## Proteins released into serum-free conditioned medium by control human HEK cells (rows 1–421 of 1263)

Control human embryonic kidney (HEK) cells were grown to confluence, washed, and kept in serum-free medium for 48 hours. The conditioned medium was cleared of debris and concentrated on a 10 kDa cutoff filter before digestion. The cells were the wild-type reference in a study of USP19, a deubiquitinase linked to autophagy and to unconventional secretion of misfolded and lysosomal proteins.

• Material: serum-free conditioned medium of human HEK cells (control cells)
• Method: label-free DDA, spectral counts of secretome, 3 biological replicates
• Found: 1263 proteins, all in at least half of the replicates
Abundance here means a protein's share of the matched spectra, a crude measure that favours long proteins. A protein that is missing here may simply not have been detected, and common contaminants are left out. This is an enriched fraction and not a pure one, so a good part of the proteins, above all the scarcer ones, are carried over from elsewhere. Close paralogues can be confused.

gene name,description,share (%)
LAMA4,Laminin subunit alpha-4,0.79
FASN,Fatty acid synthase,0.74
LAMB1,Laminin subunit beta-1,0.67
LAMC1/LAMC3,Laminin subunit gamma-1,0.66
EEF2,Elongation factor 2,0.64
LGALS3BP,Galectin-3-binding protein,0.61
NID1,Nidogen-1,0.61
SPTAN1,"Spectrin alpha chain, non-erythrocytic 1",0.58
HSP90AA1/HSP90AA2P/HSP90AA5P/…,Heat shock protein HSP 90-alpha,0.55
QSOX1/SELENOM,Sulfhydryl oxidase 1,0.55
HSPA1A/HSPA1B,Heat shock 70 kDa protein 1A,0.54
UBA1,Ubiquitin-like modifier-activating enzyme 1,0.48
ACTN4/ACTN3,Alpha-actinin-4,0.48
COL6A1,Collagen alpha-1(VI) chain,0.47
CPE,Carboxypeptidase E,0.47
NELL2,Protein kinase C-binding protein NELL2,0.47
ENO1/ENO3,Alpha-enolase,0.46
SLIT2,Slit homolog 2 protein,0.46
H4C1,Histone H4,0.46
COCH,Cochlin,0.45
NUCB1,Nucleobindin-1,0.45
NID2,Nidogen-2,0.44
CLSTN3,Calsyntenin-3,0.44
YWHAE,14-3-3 protein epsilon,0.43
HSPA4,Heat shock 70 kDa protein 4,0.42
PCOLCE,Procollagen C-endopeptidase enhancer 1,0.41
PARP1,Poly [ADP-ribose] polymerase 1,0.41
HSPA8/HSPA2,Heat shock cognate 71 kDa protein,0.39
KPNB1,Importin subunit beta-1,0.38
GGH,Gamma-glutamyl hydrolase,0.38
FSTL1,Follistatin-related protein 1,0.38
PDIA3,Protein disulfide-isomerase A3,0.38
FN1,Fibronectin,0.37
FBLN1,Fibulin-1,0.37
MAN1A1,"Mannosyl-oligosaccharide 1,2-alpha-mannosidase IA",0.37
VCP,Transitional endoplasmic reticulum ATPase,0.37
PKM/PKLR,Pyruvate kinase PKM,0.36
B4GAT1,"Beta-1,4-glucuronyltransferase 1",0.36
SERPINF1,Pigment epithelium-derived factor,0.35
PTPRF,Receptor-type tyrosine-protein phosphatase F,0.35
NASP,Nuclear autoantigenic sperm protein,0.34
ALDOA,Fructose-bisphosphate aldolase A,0.34
TKT,Transketolase,0.34
MAN2A1,Alpha-mannosidase 2,0.34
GPI/SIX5,Glucose-6-phosphate isomerase,0.34
VIM/DES/PRPH,Vimentin,0.34
PDIA4,Protein disulfide-isomerase A4,0.33
APP,Amyloid-beta precursor protein,0.33
FBN2,Fibrillin-2,0.33
LGMN,Legumain,0.31
VCL,Vinculin,0.31
H2BK1/H2BC12/H2BC12L/…,Histone H2B type 2-K1,0.31
P4HB,Protein disulfide-isomerase,0.31
PYGL/PYGM,"Glycogen phosphorylase, liver form",0.31
GDI2,Rab GDP dissociation inhibitor beta,0.31
PAM,Peptidyl-glycine alpha-amidating monooxygenase,0.3
HSP90AB1/HSP90AB3P,Heat shock protein HSP 90-beta,0.3
LDHB,L-lactate dehydrogenase B chain,0.3
CACHD1,VWFA and cache domain-containing protein 1,0.3
TPI1,Triosephosphate isomerase,0.3
PLS3,Plastin-3,0.3
HSP90B1/HSP90B2P,Endoplasmin,0.3
CA13/FUCA2,Carbonic anhydrase 13,0.29
ADAMTS15/ADAMTS1,A disintegrin and metalloproteinase with thrombospondin motifs 15,0.29
APLP2,Amyloid beta precursor like protein 2,0.28
GOLM1,Golgi membrane protein 1,0.28
SPTBN2/SPTBN1,"Spectrin beta chain, non-erythrocytic 2",0.28
MMP2,72 kDa type IV collagenase,0.28
QPCT,Glutaminyl-peptide cyclotransferase,0.28
CKM/CKB,Creatine kinase M-type,0.27
DDB1,DNA damage-binding protein 1,0.27
CLU,Clusterin,0.27
LAMA1,Laminin subunit alpha-1,0.27
TUBAL3/TUBA1B/TUBA4B,Tubulin alpha chain-like 3,0.27
PRDX1,Peroxiredoxin-1,0.26
EZR,Ezrin,0.26
NPM1,Nucleophosmin,0.25
LTA4H,Leukotriene A-4 hydrolase,0.25
PGK1/PGK2,Phosphoglycerate kinase 1,0.25
NPEPPSL1/NPEPPS,Puromycin-sensitive aminopeptidase-like protein,0.25
IPO5/RANBP6,Importin-5,0.25
CTSC,Dipeptidyl peptidase 1,0.25
FKBP4,Peptidyl-prolyl cis-trans isomerase FKBP4,0.24
DAG1,Dystroglycan 1,0.24
PNP/FAM151A,Purine nucleoside phosphorylase,0.24
NELL1,Protein kinase C-binding protein NELL1,0.24
XRCC6,X-ray repair cross-complementing protein 6,0.24
ILF3,Interleukin enhancer-binding factor 3,0.23
LDHA/LDHC/LDHAL6B,L-lactate dehydrogenase A chain,0.23
SLC3A2,Amino acid transporter heavy chain SLC3A2,0.23
PDCD6IP,Programmed cell death 6-interacting protein,0.23
RNASET2/PDE4B,Ribonuclease T2,0.23
ATIC,Bifunctional purine biosynthesis protein ATIC,0.23
GALNT2,Polypeptide N-acetylgalactosaminyltransferase 2,0.22
TUBB4B,Tubulin beta-4B chain,0.22
FLNA,Filamin-A,0.22
NPTX2,Neuronal pentraxin-2,0.22
CD109,CD109 antigen,0.21
PLOD1,"Procollagen-lysine,2-oxoglutarate 5-dioxygenase 1",0.21
FLNB,Filamin-B,0.21
CALR,Calreticulin,0.21
PXDN,Peroxidasin homolog,0.21
PSAP,Prosaposin,0.21
HEXA,Beta-hexosaminidase subunit alpha,0.21
UCHL1,Ubiquitin carboxyl-terminal hydrolase isozyme L1,0.21
PRKCSH,Glucosidase 2 subunit beta,0.21
H3Y1/H3Y2/H3C1/…,Histone H3.Y,0.2
CTSL/CTSK/CTSL3P,Procathepsin L,0.2
GANAB,Neutral alpha-glucosidase AB,0.2
PLOD3,Multifunctional procollagen lysine hydroxylase and glycosyltransferase LH3,0.2
IGFBP2,Insulin-like growth factor-binding protein 2,0.2
NCL,Nucleolin,0.2
NME2P1/NME2,Putative nucleoside diphosphate kinase,0.2
RBBP7,Histone-binding protein RBBP7,0.2
CAND2/CAND1,Cullin-associated NEDD8-dissociated protein 2,0.2
XRCC5,X-ray repair cross-complementing protein 5,0.2
PGM1,Phosphoglucomutase-1,0.2
IQGAP1/IQGAP2/IQGAP3,Ras GTPase-activating-like protein IQGAP1,0.2
PGAM2/PGAM1/PGAM4,Phosphoglycerate mutase 2,0.19
EFTUD2,116 kDa U5 small nuclear ribonucleoprotein component,0.19
CANT1,Soluble calcium-activated nucleotidase 1,0.19
LMNB1,Lamin-B1,0.19
PPP2R1A/PPP2R1B,Serine/threonine-protein phosphatase 2A 65 kDa regulatory subunit A alpha isoform,0.19
ATRN,Attractin,0.19
MINPP1,Multiple inositol polyphosphate phosphatase 1,0.19
LAMA5,Laminin subunit alpha-5,0.19
TGFBR3,Transforming growth factor beta receptor type 3,0.19
SF3B3,Splicing factor 3B subunit 3,0.18
SETSIP/SET,Protein SETSIP,0.18
IPO7,Importin-7,0.18
LRP1,Prolow-density lipoprotein receptor-related protein 1,0.18
PRCP,Lysosomal Pro-X carboxypeptidase,0.18
PDIA6,Protein disulfide-isomerase A6,0.18
SSB,Lupus La protein,0.18
CTSB,Cathepsin B,0.17
SDF4,45 kDa calcium-binding protein,0.17
ACTN1/ACTN2,Alpha-actinin-1,0.17
EFEMP1,EGF-containing fibulin-like extracellular matrix protein 1,0.17
GAS6,Growth arrest-specific protein 6,0.17
CPVL,Probable serine carboxypeptidase CPVL,0.17
STIP1,Stress-induced-phosphoprotein 1,0.17
GOT1,"Aspartate aminotransferase, cytoplasmic",0.17
EEF1A1/EEF1A1P5,Elongation factor 1-alpha 1,0.17
DDX39B,Spliceosome RNA helicase DDX39B,0.17
CSE1L,Exportin-2,0.17
EEF1G,Elongation factor 1-gamma,0.17
TIMP1,Metalloproteinase inhibitor 1,0.17
PSMB5,Proteasome subunit beta type-5,0.16
PROS1,Vitamin K-dependent protein S,0.16
C1R,Complement C1r subcomponent,0.16
SDCBP,Syntenin-1,0.16
H2AC11/H2AC7/H2AC20/…,Histone H2A type 1,0.16
SEMA3E,Semaphorin-3E,0.16
ANP32CP/ANP32D/ANP32A,Putative uncharacterized protein ANP32CP,0.16
EXT2,Exostosin-2,0.16
PLAT,Tissue-type plasminogen activator,0.16
RNPEP,Aminopeptidase B,0.16
KCTD16/KCTD8/KCTD12,BTB/POZ domain-containing protein KCTD16,0.16
XYLT2,Xylosyltransferase 2,0.16
TLN1,Talin-1,0.16
ALCAM,CD166 antigen,0.16
AGRN,Agrin,0.16
PA2G4,Proliferation-associated protein 2G4,0.16
LMNA,Prelamin-A/C,0.16
PRDX2,Peroxiredoxin-2,0.16
RCN1,Reticulocalbin-1,0.16
PLXNB2,Plexin-B2,0.16
SPON1,Spondin-1,0.16
AKAP12,A-kinase anchor protein 12,0.15
SEMA3C,Semaphorin-3C,0.15
MSN,Moesin,0.15
HARS1,"Histidine--tRNA ligase, cytoplasmic",0.15
RPLP0/RPLP0P6,Large ribosomal subunit protein uL10,0.15
SUPT16H,FACT complex subunit SPT16,0.15
MDH2,"Malate dehydrogenase, mitochondrial",0.15
EIF4A1,Eukaryotic initiation factor 4A-I,0.15
COL5A1,Collagen alpha-1(V) chain,0.15
PPT1,Palmitoyl-protein thioesterase 1,0.15
SMOC1,SPARC-related modular calcium-binding protein 1,0.15
UROD,Uroporphyrinogen decarboxylase,0.15
ACLY,ATP-citrate synthase,0.15
IGF2R,Cation-independent mannose-6-phosphate receptor,0.15
CNTN1,Contactin-1,0.15
PSMA7/PSMA8,Proteasome subunit alpha type-7,0.15
GALNT7,N-acetylgalactosaminyltransferase 7,0.15
GSN,Gelsolin,0.15
PCDH20,Protocadherin-20,0.15
LMAN2,Vesicular integral-membrane protein VIP36,0.15
DSG2,Desmoglein-2,0.15
MDH1,"Malate dehydrogenase, cytoplasmic",0.15
PTPRK,Receptor-type tyrosine-protein phosphatase kappa,0.15
PRDX6,Peroxiredoxin-6,0.15
ILF2,Interleukin enhancer-binding factor 2,0.15
CCT5,T-complex protein 1 subunit epsilon,0.14
GARS1,Glycine--tRNA ligase,0.14
RBBP4,Histone-binding protein RBBP4,0.14
PSMA4,Proteasome subunit alpha type-4,0.14
CLTCL1/CLTC,Clathrin heavy chain 2,0.14
HSPA13,Heat shock 70 kDa protein 13,0.14
FREM2,FRAS1-related extracellular matrix protein 2,0.14
CTSD,Cathepsin D,0.14
NPTX1,Neuronal pentraxin-1,0.14
TPP1,Tripeptidyl-peptidase 1,0.14
GSR,"Glutathione reductase, mitochondrial",0.14
GRN,Progranulin,0.14
CCT8,T-complex protein 1 subunit theta,0.14
XPO1,Exportin-1,0.14
NUCB2,Nucleobindin-2,0.14
CA2,Carbonic anhydrase 2,0.14
PRDX3,"Thioredoxin-dependent peroxide reductase, mitochondrial",0.14
PTGFRN,Prostaglandin F2 receptor negative regulator,0.13
NRXN1/NRXN3,Neurexin-1,0.13
PSMB1,Proteasome subunit beta type-1,0.13
STC2,Stanniocalcin-2,0.13
NEO1,Neogenin,0.13
HDGF,Hepatoma-derived growth factor,0.13
FAM3C,Protein FAM3C,0.13
SOD1,Superoxide dismutase [Cu-Zn],0.13
BLMH,Bleomycin hydrolase,0.13
NRCAM,Neuronal cell adhesion molecule,0.13
C1QBP,"Complement component 1 Q subcomponent-binding protein, mitochondrial",0.13
GDI1,Rab GDP dissociation inhibitor alpha,0.13
AK2,"Adenylate kinase 2, mitochondrial",0.13
MYH7B/MYH3/MYH1/…,Myosin-7B,0.13
PSAT1,Phosphoserine aminotransferase,0.13
QSOX2,Sulfhydryl oxidase 2,0.12
NRP1,Neuropilin-1,0.12
GPC1,Glypican-1,0.12
SSRP1,FACT complex subunit SSRP1,0.12
PSMA6,Proteasome subunit alpha type-6,0.12
PKD1L1/HSPH1,Polycystin-1-like protein 1,0.12
SUSD5,Sushi domain-containing protein 5,0.12
IDH1/IDH2,Isocitrate dehydrogenase [NADP] cytoplasmic,0.12
B3GAT3/B3GAT2,Galactosylgalactosylxylosylprotein 3-beta-glucuronosyltransferase 3,0.12
NOMO3/NOMO1/NOMO2,BOS complex subunit NOMO3,0.12
PEPD,Xaa-Pro dipeptidase,0.12
PSMA1,Proteasome subunit alpha type-1,0.12
RCC2,Protein RCC2,0.12
CTSV,Cathepsin L2,0.11
PRDX4,Peroxiredoxin-4,0.11
CDH2,Cadherin-2,0.11
YWHAB,14-3-3 protein beta/alpha,0.11
SEMA3A,Semaphorin-3A,0.11
PSMB2,Proteasome subunit beta type-2,0.11
PCOLCE2,Procollagen C-endopeptidase enhancer 2,0.11
MANEAL,"Glycoprotein endo-alpha-1,2-mannosidase-like protein",0.11
EXTL2,Exostosin-like 2,0.11
PSMA2,Proteasome subunit alpha type-2,0.11
ROBO2/ROBO1,Roundabout homolog 2,0.11
TXNRD1,"Thioredoxin reductase 1, cytoplasmic",0.11
H1-4/H1-5/H1-6,Histone H1.4,0.11
APEX1,DNA repair nuclease/redox regulator APEX1,0.11
PCNA/PLD5,Proliferating cell nuclear antigen,0.11
GSTP1,Glutathione S-transferase P,0.11
ARHGDIA,Rho GDP-dissociation inhibitor 1,0.11
GOT2,"Aspartate aminotransferase, mitochondrial",0.11
RPL10A,Large ribosomal subunit protein uL1,0.11
BTD,Biotinidase,0.11
YWHAG,14-3-3 protein gamma,0.11
VCAN,Versican core protein,0.11
EXT1/EXTL1,Exostosin-1,0.11
CALM1/CALM2/CALM3,Calmodulin-1,0.11
AKR1B15/AKR1B1,Aldo-keto reductase family 1 member B15,0.11
LIPA,Lysosomal acid lipase/cholesteryl ester hydrolase,0.11
ERP44,Endoplasmic reticulum resident protein 44,0.11
CCT2,T-complex protein 1 subunit beta,0.11
CAP2/CAP1,Adenylyl cyclase-associated protein 2,0.1
CCT3,T-complex protein 1 subunit gamma,0.1
PTPRU,Receptor-type tyrosine-protein phosphatase U,0.1
PPA1,Inorganic pyrophosphatase,0.1
EPHA7/EPHA10,Ephrin type-A receptor 7,0.1
TPM4,Tropomyosin alpha-4 chain,0.1
CDHR1,Cadherin-related family member 1,0.1
EIF3B,Eukaryotic translation initiation factor 3 subunit B,0.1
PGD,"6-phosphogluconate dehydrogenase, decarboxylating",0.1
PTK7,Inactive tyrosine-protein kinase 7,0.1
PSMD2,26S proteasome non-ATPase regulatory subunit 2,0.1
PSMB3,Proteasome subunit beta type-3,0.1
APOE,Apolipoprotein E,0.099
GLA,Alpha-galactosidase A,0.099
GLO1,Lactoylglutathione lyase,0.099
SERPINI1,Neuroserpin,0.099
PGM2,Phosphopentomutase,0.098
FDPS,Farnesyl pyrophosphate synthase,0.097
BPNT1,"3'(2'),5'-bisphosphate nucleotidase 1",0.097
MACROH2A1,Core histone macro-H2A.1,0.096
CCT7,T-complex protein 1 subunit eta,0.096
FAH,Fumarylacetoacetase,0.096
PRMT1/PRMT8,Protein arginine N-methyltransferase 1,0.096
RPLP2,Large ribosomal subunit protein P2,0.095
KPNA2,Importin subunit alpha-1,0.095
CALU,Calumenin,0.095
AIFM1,"Apoptosis-inducing factor 1, mitochondrial",0.095
FSCN1,Fascin,0.094
NUDC,Nuclear migration protein nudC,0.094
H3C15,Histone H3.2,0.094
NAGLU,Alpha-N-acetylglucosaminidase,0.093
UGGT1,UDP-glucose:glycoprotein glucosyltransferase 1,0.093
SPOCK1,Testican-1,0.092
NCR3LG1,Natural cytotoxicity triggering receptor 3 ligand 1,0.092
CUTA/SKIDA1,Protein CutA,0.092
HPRT1/PRTFDC1,Hypoxanthine-guanine phosphoribosyltransferase,0.092
PSMA3,Proteasome subunit alpha type-3,0.092
OLA1,Obg-like ATPase 1,0.092
RCC1,Regulator of chromosome condensation,0.092
TXN,Thioredoxin,0.092
B4GALT1,"Beta-1,4-galactosyltransferase 1",0.092
GART,Trifunctional purine biosynthetic protein adenosine-3,0.091
NAXE,NAD(P)H-hydrate epimerase,0.091
RAN,GTP-binding nuclear protein Ran,0.091
SLITRK5/SLITRK6,SLIT and NTRK-like protein 5,0.09
MARCKS,Myristoylated alanine-rich C-kinase substrate,0.089
COL1A1,Collagen alpha-1(I) chain,0.089
CNPY2,Protein canopy homolog 2,0.089
UBA2,SUMO-activating enzyme subunit 2,0.089
PVR,Poliovirus receptor,0.089
MFGE8,Lactadherin,0.089
ESD,S-formylglutathione hydrolase,0.089
RCN2,Reticulocalbin-2,0.089
RO60,RNA-binding protein RO60,0.088
TPR,Nucleoprotein TPR,0.088
MAN1B1,"Endoplasmic reticulum mannosyl-oligosaccharide 1,2-alpha-mannosidase",0.088
TOR1B,Torsin-1B,0.087
NPTXR,Neuronal pentraxin receptor,0.087
AHCY,Adenosylhomocysteinase,0.087
TARS3/TARS1,"Threonine--tRNA ligase 2, cytoplasmic",0.086
SPARC,SPARC,0.086
GM2A,Ganglioside GM2 activator,0.086
NT5DC1,5'-nucleotidase domain-containing protein 1,0.086
OTUB1,Ubiquitin thioesterase OTUB1,0.086
PCMT1,Protein-L-isoaspartate(D-aspartate) O-methyltransferase,0.086
LOXL2,Lysyl oxidase homolog 2,0.085
FUCA1,Tissue alpha-L-fucosidase,0.085
HSPD1,"60 kDa heat shock protein, mitochondrial",0.085
HK1/HK3/HKDC1,Hexokinase-1,0.085
EIF3L,Eukaryotic translation initiation factor 3 subunit L,0.085
EIF3A,Eukaryotic translation initiation factor 3 subunit A,0.085
PLOD2,"Procollagen-lysine,2-oxoglutarate 5-dioxygenase 2",0.085
CBR1,Carbonyl reductase [NADPH] 1,0.085
LAP3,Cytosol aminopeptidase,0.084
PTPRZ1,Receptor-type tyrosine-protein phosphatase zeta,0.084
TFRC,Transferrin receptor protein 1,0.084
RPL5,Large ribosomal subunit protein uL18,0.084
PPIAL4E/PPIAL4H/PPIAL4C/…,Peptidyl-prolyl cis-trans isomerase A-like 4E,0.084
ATP6V1A,V-type proton ATPase catalytic subunit A,0.084
TRIM28,Transcription intermediary factor 1-beta,0.083
PFAS,Phosphoribosylformylglycinamidine synthase,0.083
PSMB7,Proteasome subunit beta type-7,0.083
THOP1,Thimet oligopeptidase,0.083
SEMA7A,Semaphorin-7A,0.083
PCSK5,Proprotein convertase subtilisin/kexin type 5,0.083
PSMA5,Proteasome subunit alpha type-5,0.083
NRDC,Nardilysin,0.083
CAPZA1,F-actin-capping protein subunit alpha-1,0.083
CLGN/CANX,Calmegin,0.082
USP39,Ubiquitin carboxyl-terminal hydrolase 39,0.082
ATP5F1B,"ATP synthase F(1) complex subunit beta, mitochondrial",0.081
ADPRS,ADP-ribosylhydrolase ARH3,0.081
NME1,Nucleoside diphosphate kinase A,0.081
TXNDC5,Thioredoxin domain-containing protein 5,0.081
PROCR,Endothelial protein C receptor,0.08
COPS4,COP9 signalosome complex subunit 4,0.08
GAPDHS/GAPDH,"Glyceraldehyde-3-phosphate dehydrogenase, testis-specific",0.08
PTPRS,Receptor-type tyrosine-protein phosphatase S,0.078
GNPDA1,Glucosamine-6-phosphate deaminase 1,0.078
MAGOH/MAGOHB,Protein mago nashi homolog,0.078
CAPZB,F-actin-capping protein subunit beta,0.078
ADSS2,Adenylosuccinate synthetase isozyme 2,0.078
ISYNA1,Inositol-3-phosphate synthase 1,0.078
CCT4,T-complex protein 1 subunit delta,0.077
RNH1,Ribonuclease inhibitor,0.077
HSPG2,Basement membrane-specific heparan sulfate proteoglycan core protein,0.077
MAN2B2,Epididymis-specific alpha-mannosidase,0.077
TNC,Tenascin,0.076
PAICS,Bifunctional phosphoribosylaminoimidazole carboxylase/phosphoribosylaminoimidazole succinocarboxamide synthetase,0.076
MOXD1,DBH-like monooxygenase protein 1,0.076
CCN3,CCN family member 3,0.076
LAMB4/LAMB2,Laminin subunit beta-4,0.075
TCP1,T-complex protein 1 subunit alpha,0.075
EIF3I,Eukaryotic translation initiation factor 3 subunit I,0.075
CA12,Carbonic anhydrase 12,0.075
IPO9,Importin-9,0.075
GLOD4,Glyoxalase domain-containing protein 4,0.074
LMNB2,Lamin-B2,0.074
EPHA3/EPHA6,Ephrin type-A receptor 3,0.074
THBS4,Thrombospondin-4,0.074
RPL12,Large ribosomal subunit protein uL11,0.074
FSTL4/FSTL5,Follistatin-related protein 4,0.074
NAMPT,Nicotinamide phosphoribosyltransferase,0.074
COL4A2,Collagen alpha-2(IV) chain,0.073
TIMP2,Metalloproteinase inhibitor 2,0.073
HLA-A,"HLA class I histocompatibility antigen, A alpha chain",0.073
EIF3M,Eukaryotic translation initiation factor 3 subunit M,0.073
RACK1,Small ribosomal subunit protein RACK1,0.073
CLIC1,Chloride intracellular channel protein 1,0.073
CTSH,Pro-cathepsin H,0.072
YWHAQ,14-3-3 protein theta,0.072
RAET1L/RAET1G/ULBP2,UL16-binding protein 6,0.072
TSN,Translin,0.072
CLN5,Bis(monoacylglycero)phosphate synthase CLN5,0.071
GALNT18,Polypeptide N-acetylgalactosaminyltransferase 18,0.071
BCHE,Cholinesterase,0.071
ALDOC,Fructose-bisphosphate aldolase C,0.071
IGFBP7,Insulin-like growth factor-binding protein 7,0.071
TEX15/HYOU1,Testis-expressed protein 15,0.07
ADAM10,Disintegrin and metalloproteinase domain-containing protein 10,0.07
ATP6AP1,V-type proton ATPase subunit S1,0.07
DDTL/DDT,D-dopachrome decarboxylase-like protein,0.07
SNRNP200,U5 small nuclear ribonucleoprotein 200 kDa helicase,0.07
DHX15,ATP-dependent RNA helicase DHX15,0.07
ADAM9,Disintegrin and metalloproteinase domain-containing protein 9,0.07
STRAP,Serine-threonine kinase receptor-associated protein,0.07
GSTO1,Glutathione S-transferase omega-1,0.07
ARMT1,Damage-control phosphatase ARMT1,0.07
PPP2CB,Serine/threonine-protein phosphatase 2A catalytic subunit beta isoform,0.07
SRSF1/SRSF9,Serine/arginine-rich splicing factor 1,0.07
PCSK1N,ProSAAS,0.07
FRAS1,Extracellular matrix organizing protein FRAS1,0.069
PTGR1,Prostaglandin reductase 1,0.069
PRPF19,Pre-mRNA-processing factor 19,0.069
MBTPS1,Membrane-bound transcription factor site-1 protease,0.068

Basement-membrane components lead the list: laminin alpha-4, beta-1 and gamma-1 and nidogens 1 and 2, together with other secreted glycoproteins such as galectin-3-binding protein, sulfhydryl oxidase 1, carboxypeptidase E and SPARC-family FSTL1. Abundant cytosolic and nuclear proteins, including fatty acid synthase, elongation factor 2, HSP90 and histone H4, also rank highly and most likely come from leakage or death of some cells rather than from secretion. The lysosomal protease legumain is among the more abundant proteins in the medium.